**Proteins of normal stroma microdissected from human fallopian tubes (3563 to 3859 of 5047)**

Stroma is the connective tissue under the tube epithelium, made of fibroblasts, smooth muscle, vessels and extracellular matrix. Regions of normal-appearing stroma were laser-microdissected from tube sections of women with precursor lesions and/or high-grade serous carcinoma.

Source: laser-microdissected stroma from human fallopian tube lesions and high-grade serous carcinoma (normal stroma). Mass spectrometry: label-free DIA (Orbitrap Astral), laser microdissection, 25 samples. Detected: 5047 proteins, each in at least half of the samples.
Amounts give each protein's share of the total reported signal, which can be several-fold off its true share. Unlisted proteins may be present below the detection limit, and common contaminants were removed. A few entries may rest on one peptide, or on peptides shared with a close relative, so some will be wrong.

Symbol	Name	Amount (ppm)	Found in
COMMD10	COMM domain-containing protein 10	19	25/25
CWF19L1	CWF19-like protein 1	19	22/25
SSBP2/SSBP3	Single-stranded DNA-binding protein 2	19	16/25
FKBP9	Peptidyl-prolyl cis-trans isomerase FKBP9	19	21/25
RPRD2	Regulation of nuclear pre-mRNA domain-containing protein 2	19	23/25
ATL2	Atlastin-2	19	23/25
RABGGTB	Geranylgeranyl transferase type-2 subunit beta	19	21/25
VWA2	von Willebrand factor A domain-containing protein 2	19	22/25
PALD1	Paladin	19	23/25
WDR54	WD repeat-containing protein 54	19	24/25
ASAP1	Arf-GAP with SH3 domain, ANK repeat and PH domain-containing protein 1	19	21/25
MFGE8	Lactadherin	18	23/25
IGBP1	Immunoglobulin-binding protein 1	18	24/25
ITGAX	Integrin alpha-X	18	21/25
DOCK2	Dedicator of cytokinesis protein 2	18	22/25
LRPAP1	Alpha-2-macroglobulin receptor-associated protein	18	23/25
RRP1	Ribosomal RNA processing protein 1 homolog A	18	20/25
SEC63	Translocation protein SEC63 homolog	18	21/25
GAN	Gigaxonin	18	19/25
TRIM26	Tripartite motif-containing protein 26	18	24/25
ALKBH5	RNA demethylase ALKBH5	18	24/25
MCMBP	Mini-chromosome maintenance complex-binding protein	18	21/25
MRPL28	Large ribosomal subunit protein bL28m	18	22/25
SPG11	Spatacsin	18	21/25
SBF2	Myotubularin-related protein 13	18	25/25
NEU1	Sialidase-1	18	19/25
NEO1	Neogenin	18	15/25
COPS5	COP9 signalosome complex subunit 5	18	25/25
NTHL1	Endonuclease III-like protein 1	18	22/25
PIK3R1	Phosphatidylinositol 3-kinase regulatory subunit alpha	18	24/25
ITGA9	Integrin alpha-9	18	20/25
SHPK	Sedoheptulokinase	18	21/25
IFT140	Intraflagellar transport protein 140 homolog	18	25/25
SRCAP	Helicase SRCAP	18	22/25
SRSF2	Serine/arginine-rich splicing factor 2	18	19/25
HID1	Protein HID1	18	23/25
CCDC50	Coiled-coil domain-containing protein 50	18	22/25
AKT1	RAC-alpha serine/threonine-protein kinase	18	24/25
DRAP1	Dr1-associated corepressor	18	25/25
IMP3	U3 small nucleolar ribonucleoprotein protein IMP3	18	22/25
CHMP7	Charged multivesicular body protein 7	18	24/25
DDX50	ATP-dependent RNA helicase DDX50	18	25/25
METTL14	N(6)-adenosine-methyltransferase non-catalytic subunit METTL14	18	21/25
VCPIP1	Deubiquitinating protein VCPIP1	18	23/25
PHF23	PHD finger protein 23	18	19/25
PTPRD	Receptor-type tyrosine-protein phosphatase delta	18	19/25
HEXIM1	Protein HEXIM1	18	24/25
PQBP1	Polyglutamine-binding protein 1	18	20/25
SLC9A1	Sodium/hydrogen exchanger 1	18	25/25
HSPA6	Heat shock 70 kDa protein 6	18	16/25
HDAC5	Histone deacetylase 5	18	16/25
EIF1AY/EIF1AX	Eukaryotic translation initiation factor 1A, Y-chromosomal	18	25/25
RIN1	Ras and Rab interactor 1	18	22/25
DHRS1	Dehydrogenase/reductase SDR family member 1	18	24/25
OSGEP	tRNA N6-adenosine threonylcarbamoyltransferase	18	21/25
BLOC1S5	Biogenesis of lysosome-related organelles complex 1 subunit 5	18	18/25
ITCH	E3 ubiquitin-protein ligase Itchy homolog	18	24/25
PDCL	Phosducin-like protein	18	22/25
NOVA2	RNA-binding protein Nova-2	18	20/25
RPF2	Ribosome production factor 2 homolog	18	23/25
IL37	Interleukin-37	18	24/25
PGM2L1	Glucose 1,6-bisphosphate synthase	18	23/25
TNFSF13	Tumor necrosis factor ligand superfamily member 13	18	14/25
RASAL3	RAS protein activator like-3	18	22/25
HS2ST1	Heparan sulfate 2-O-sulfotransferase 1	18	24/25
GJA1	Gap junction alpha-1 protein	18	13/25
PC	Pyruvate carboxylase, mitochondrial	18	13/25
PAPPA	Pappalysin-1	18	24/25
MIEN1	Migration and invasion enhancer 1	18	17/25
TIMP1	Metalloproteinase inhibitor 1	18	22/25
SARM1	NAD(+) hydrolase SARM1	18	24/25
CD82	CD82 antigen	18	23/25
MOB3A	MOB kinase activator 3A	18	24/25
SARDH	Sarcosine dehydrogenase, mitochondrial	18	25/25
CNOT3	CCR4-NOT transcription complex subunit 3	18	20/25
TMEM65	Transmembrane protein 65	18	23/25
PTPRK	Receptor-type tyrosine-protein phosphatase kappa	18	25/25
MAP2K2	Dual specificity mitogen-activated protein kinase kinase 2	18	25/25
CCDC134	Coiled-coil domain-containing protein 134	18	23/25
CCDC127	Coiled-coil domain-containing protein 127	18	25/25
WDR44	WD repeat-containing protein 44	18	23/25
PBRM1	Protein polybromo-1	18	23/25
MAL2	Protein MAL2	18	19/25
FMNL3	Formin-like protein 3	18	20/25
DPP9	Dipeptidyl peptidase 9	18	25/25
STXBP2	Syntaxin-binding protein 2	18	22/25
FCER1G	High affinity immunoglobulin epsilon receptor subunit gamma	18	18/25
RAB4A	Ras-related protein Rab-4A	18	19/25
DNMT1	DNA (cytosine-5)-methyltransferase 1	18	24/25
ABCC4	ATP-binding cassette sub-family C member 4	18	23/25
ALG10	Dol-P-Glc:Glc(2)Man(9)GlcNAc(2)-PP-Dol alpha-1,2-glucosyltransferase	18	23/25
GRID1	Glutamate receptor ionotropic, delta-1	18	22/25
GGA1	ADP-ribosylation factor-binding protein GGA1	18	22/25
ARFGEF1	Brefeldin A-inhibited guanine nucleotide-exchange protein 1	17	24/25
CDK9	Cyclin-dependent kinase 9	17	18/25
NLN	Neurolysin, mitochondrial	17	24/25
PKP1	Plakophilin-1	17	15/25
STK10	Serine/threonine-protein kinase 10	17	22/25
RPA2	Replication protein A 32 kDa subunit	17	18/25
MCU	Calcium uniporter protein, mitochondrial	17	24/25
SMPD4	Sphingomyelin phosphodiesterase 4	17	25/25
NUDT4	Diphosphoinositol polyphosphate phosphohydrolase 2	17	22/25
NUFIP2	FMR1-interacting protein NUFIP2	17	21/25
EIF3I	Eukaryotic translation initiation factor 3 subunit I	17	23/25
ATP11C	Phospholipid-transporting ATPase IG	17	18/25
RPIA	Ribose-5-phosphate isomerase	17	18/25
KIDINS220	Kinase D-interacting substrate of 220 kDa	17	23/25
PDGFRA	Platelet-derived growth factor receptor alpha	17	22/25
PIK3R4	Phosphoinositide 3-kinase regulatory subunit 4	17	24/25
OBSL1	Obscurin-like protein 1	17	22/25
RNF170	E3 ubiquitin-protein ligase RNF170	17	22/25
MAN2A1	Alpha-mannosidase 2	17	18/25
MOCS2	Molybdopterin synthase catalytic subunit	17	24/25
ARFIP2	Arfaptin-2	17	22/25
NUDT2	Bis(5'-nucleosyl)-tetraphosphatase [asymmetrical]	17	22/25
NIFK	MKI67 FHA domain-interacting nucleolar phosphoprotein	17	22/25
CPNE8	Copine-8	17	19/25
RPP30	Ribonuclease P protein subunit p30	17	23/25
EIPR1	EARP and GARP complex-interacting protein 1	17	21/25
ARHGEF10	Rho guanine nucleotide exchange factor 10	17	23/25
PDCD11	Protein RRP5 homolog	17	23/25
DLG3	Disks large homolog 3	17	19/25
BOLA1	BolA-like protein 1	17	23/25
MRPS7	Small ribosomal subunit protein uS7m	17	23/25
TRAPPC9	Trafficking protein particle complex subunit 9	17	20/25
CRTC1	CREB-regulated transcription coactivator 1	17	23/25
MAP2K4	Dual specificity mitogen-activated protein kinase kinase 4	17	18/25
POLR2E	DNA-directed RNA polymerases I, II, and III subunit RPABC1	17	22/25
GPHN	Gephyrin	17	19/25
FOLR2	Folate receptor beta	17	21/25
DDX56	Probable ATP-dependent RNA helicase DDX56	17	23/25
DCUN1D5	DCN1-like protein 5	17	20/25
UHRF2	E3 ubiquitin-protein ligase UHRF2	17	22/25
NF2	Merlin	17	25/25
DNMBP	Dynamin-binding protein	17	22/25
AP1G2	AP-1 complex subunit gamma-like 2	17	22/25
SAR1B	Small COPII coat GTPase SAR1B	17	16/25
FAM120C	Constitutive coactivator of PPAR-gamma-like protein 2	17	25/25
MMS19	MMS19 nucleotide excision repair protein homolog	17	24/25
NUP50	Nuclear pore complex protein Nup50	17	19/25
SPPL2A	Signal peptide peptidase-like 2A	17	23/25
IGLV5-45	Immunoglobulin lambda variable 5-45	17	18/25
RFX1	MHC class II regulatory factor RFX1	17	18/25
FAM171A2	Protein FAM171A2	17	21/25
PRKAB1	5'-AMP-activated protein kinase subunit beta-1	17	19/25
NAA16	N-alpha-acetyltransferase 16, NatA auxiliary subunit	17	23/25
PSMG1	Proteasome assembly chaperone 1	17	20/25
TRIP11	Thyroid receptor-interacting protein 11	17	22/25
RPL7L1	Ribosomal protein uL30-like	17	24/25
SPECC1	Cytospin-B	17	24/25
DCUN1D1	DCN1-like protein 1	17	20/25
ZHX2	Zinc fingers and homeoboxes protein 2	17	20/25
SPTA1	Spectrin alpha chain, erythrocytic 1	17	21/25
RRM2B	Ribonucleoside-diphosphate reductase subunit M2 B	17	23/25
PGM3	Phosphoacetylglucosamine mutase	17	24/25
AASS	Alpha-aminoadipic semialdehyde synthase, mitochondrial	17	24/25
DDX39A	ATP-dependent RNA helicase DDX39A	17	25/25
CABLES1	CDK5 and ABL1 enzyme substrate 1	17	24/25
CHPT1	Cholinephosphotransferase 1	17	22/25
PHRF1	PHD and RING finger domain-containing protein 1	17	17/25
DHODH	Dihydroorotate dehydrogenase (quinone), mitochondrial	17	21/25
HSBP1	Heat shock factor-binding protein 1	17	23/25
UTP14A	U3 small nucleolar RNA-associated protein 14 homolog A	17	23/25
POTEKP	Putative beta-actin-like protein 3	17	19/25
SEC23B	Protein transport protein Sec23B	17	22/25
ARHGEF11	Rho guanine nucleotide exchange factor 11	17	24/25
VSIG8	V-set and immunoglobulin domain-containing protein 8	17	19/25
ENGASE	Cytosolic endo-beta-N-acetylglucosaminidase	17	22/25
GGACT	Gamma-glutamylaminecyclotransferase	17	13/25
IGHV1-69	Immunoglobulin heavy variable 1-69	17	13/25
DAP3	Small ribosomal subunit protein mS29	17	22/25
RNF14	E3 ubiquitin-protein ligase RNF14	17	22/25
AGPS	Alkyldihydroxyacetonephosphate synthase, peroxisomal	17	22/25
GPRC5A	Retinoic acid-induced protein 3	17	17/25
PLEKHA2	Pleckstrin homology domain-containing family A member 2	17	23/25
TMEM167A	Protein kish-A	17	23/25
NUDT19	Acyl-coenzyme A diphosphatase NUDT19	17	21/25
NF1	Neurofibromin	17	19/25
BRIX1	Ribosome biogenesis protein BRX1 homolog	17	23/25
RIPK1	Receptor-interacting serine/threonine-protein kinase 1	17	23/25
ABRAXAS2	BRISC complex subunit Abraxas 2	17	21/25
EPB41	Protein 4.1	17	18/25
GTF2F1	General transcription factor IIF subunit 1	17	22/25
S100A14	Protein S100-A14	16	16/25
DNAJB2	DnaJ homolog subfamily B member 2	16	20/25
POLR2J/POLR2J2/POLR2J3	DNA-directed RNA polymerase II subunit RPB11-a	16	24/25
RAB6D/RAB6C	Ras-related protein Rab-6D	16	16/25
STARD3NL	STARD3 N-terminal-like protein	16	18/25
BDH1	D-beta-hydroxybutyrate dehydrogenase, mitochondrial	16	20/25
MIER1	Mesoderm induction early response protein 1	16	20/25
GMPR	GMP reductase 1	16	23/25
OSBPL9	Oxysterol-binding protein-related protein 9	16	22/25
ADI1	Acireductone dioxygenase	16	22/25
ASMTL	Probable bifunctional dTTP/UTP pyrophosphatase/methyltransferase protein	16	25/25
PCBD2	Pterin-4-alpha-carbinolamine dehydratase 2	16	22/25
MYO5A	Unconventional myosin-Va	16	21/25
CTDSPL2	CTD small phosphatase-like protein 2	16	18/25
XPO5	Exportin-5	16	25/25
ARHGAP30	Rho GTPase-activating protein 30	16	21/25
IMPACT	Protein IMPACT	16	24/25
ABI3	ABI gene family member 3	16	22/25
MBD1	Methyl-CpG-binding domain protein 1	16	19/25
DDX54	ATP-dependent RNA helicase DDX54	16	23/25
SLC25A10	Mitochondrial dicarboxylate carrier	16	24/25
BUD13	BUD13 homolog	16	18/25
CEACAM1	Cell adhesion molecule CEACAM1	16	16/25
OTUD6B	Deubiquitinase OTUD6B	16	14/25
NCKAP1L	Nck-associated protein 1-like	16	22/25
TLR3	Toll-like receptor 3	16	23/25
NOB1	RNA-binding protein NOB1	16	24/25
CDC40	Pre-mRNA-processing factor 17	16	21/25
MRPS9	Small ribosomal subunit protein uS9m	16	17/25
RNMT	mRNA cap guanine-N(7) methyltransferase	16	25/25
VPS53	Vacuolar protein sorting-associated protein 53 homolog	16	21/25
PARP14	Protein mono-ADP-ribosyltransferase PARP14	16	22/25
SIPA1	Signal-induced proliferation-associated protein 1	16	20/25
MPZL1	Myelin protein zero-like protein 1	16	23/25
AKAP13	A-kinase anchor protein 13	16	22/25
NFATC4	Nuclear factor of activated T-cells, cytoplasmic 4	16	17/25
ELP1	Elongator complex protein 1	16	22/25
RRP1B	Ribosomal RNA processing protein 1 homolog B	16	20/25
TIMM29	Mitochondrial import inner membrane translocase subunit Tim29	16	20/25
A0A0J9YY99	Ig-like domain-containing protein	16	20/25
TUBB3	Tubulin beta-3 chain	16	19/25
ZNF598	E3 ubiquitin-protein ligase ZNF598	16	19/25
TIMM44	Mitochondrial import inner membrane translocase subunit TIM44	16	23/25
LSM4	U6 snRNA-associated Sm-like protein LSm4	16	22/25
MRPS25	Small ribosomal subunit protein mS25	16	16/25
SELENOO	Protein adenylyltransferase SelO, mitochondrial	16	23/25
FBXO21	F-box only protein 21	16	23/25
LSAMP	Limbic system-associated membrane protein	16	16/25
METAP1	Methionine aminopeptidase 1	16	23/25
WDR70	WD repeat-containing protein 70	16	23/25
FCGR3A	Low affinity immunoglobulin gamma Fc region receptor III-A	16	20/25
LRRFIP1	Leucine-rich repeat flightless-interacting protein 1	16	15/25
CHMP4A	Charged multivesicular body protein 4a	16	18/25
DST	Dystonin	16	22/25
COMMD9	COMM domain-containing protein 9	16	23/25
GAB1	GRB2-associated-binding protein 1	16	20/25
COG1	Conserved oligomeric Golgi complex subunit 1	16	24/25
MTMR12	Myotubularin-related protein 12	16	23/25
ABCD3	ATP-binding cassette sub-family D member 3	16	21/25
IGF2BP2	Insulin-like growth factor 2 mRNA-binding protein 2	16	18/25
LLGL2	LLGL scribble cell polarity complex component 2	16	21/25
MAP3K2	Mitogen-activated protein kinase kinase kinase 2	16	18/25
BIRC6	Dual E2 ubiquitin-conjugating enzyme/E3 ubiquitin-protein ligase BIRC6	16	15/25
CYTH4	Cytohesin-4	16	13/25
GIPC1	PDZ domain-containing protein GIPC1	16	19/25
PIGU	GPI-anchor transamidase component PIGU	16	20/25
BYSL	Bystin	16	24/25
RIOX1	Ribosomal oxygenase 1	16	22/25
DTX3L	E3 ubiquitin-protein ligase DTX3L	16	20/25
RBM28	RNA-binding protein 28	16	20/25
ARIH1	E3 ubiquitin-protein ligase ARIH1	16	17/25
SNX29	Sorting nexin-29	16	22/25
OTULIN	Ubiquitin thioesterase otulin	16	24/25
PADI2	Protein-arginine deiminase type-2	16	19/25
CRYZL1	Quinone oxidoreductase-like protein 1	16	21/25
JCAD	Junctional cadherin 5-associated protein	16	18/25
FTSJ3	pre-rRNA 2'-O-ribose RNA methyltransferase FTSJ3	16	21/25
ALDH1L1	Cytosolic 10-formyltetrahydrofolate dehydrogenase	16	20/25
ABHD12	Lysophosphatidylserine lipase ABHD12	15	24/25
KCNJ10	ATP-sensitive inward rectifier potassium channel 10	15	15/25
NCDN	Neurochondrin	15	17/25
MTMR2	Phosphatidylinositol-3,5-bisphosphate 3-phosphatase MTMR2	15	22/25
TPBG	Trophoblast glycoprotein	15	24/25
TBC1D23	TBC1 domain family member 23	15	19/25
CKMT1A	Creatine kinase U-type, mitochondrial	15	21/25
EXD2	Exonuclease 3'-5' domain-containing protein 2	15	20/25
SMNDC1	Survival of motor neuron-related-splicing factor 30	15	21/25
CFDP1	Craniofacial development protein 1	15	23/25
SRSF4	Serine/arginine-rich splicing factor 4	15	21/25
HBS1L	HBS1-like protein	15	22/25
ZPR1	Zinc finger protein ZPR1	15	23/25
MORN1	MORN repeat-containing protein 1	15	13/25
MRPL2	Large ribosomal subunit protein uL2m	15	23/25
PIKFYVE	1-phosphatidylinositol 3-phosphate 5-kinase	15	13/25
RERG	Ras-related and estrogen-regulated growth inhibitor	15	21/25
SUPT4H1	Transcription elongation factor SPT4	15	23/25
TOR3A	Torsin-3A	15	18/25
P2RY11	P2Y purinoceptor 11	15	22/25
C11orf96	Uncharacterized protein C11orf96	15	21/25
RXRB	Retinoic acid receptor RXR-beta	15	23/25
SRBD1	S1 RNA-binding domain-containing protein 1	15	22/25
MTR	Methionine synthase	15	25/25
CYP7B1	Cytochrome P450 7B1	15	20/25
NAALAD2	N-acetylated-alpha-linked acidic dipeptidase 2	15	21/25
CHMP6	Charged multivesicular body protein 6	15	19/25
CHD1L	Chromodomain-helicase-DNA-binding protein 1-like	15	22/25
RFX5	DNA-binding protein RFX5	15	20/25
TRAPPC12	Trafficking protein particle complex subunit 12	15	21/25
SPATS2L	SPATS2-like protein	15	22/25
AKAP9	A-kinase anchor protein 9	15	24/25
RBP7	Retinoid-binding protein 7	15	18/25
GNE	Bifunctional UDP-N-acetylglucosamine 2-epimerase/N-acetylmannosamine kinase	15	23/25
UBE4B	Ubiquitin conjugation factor E4 B	15	18/25
JUNB	Transcription factor JunB	15	15/25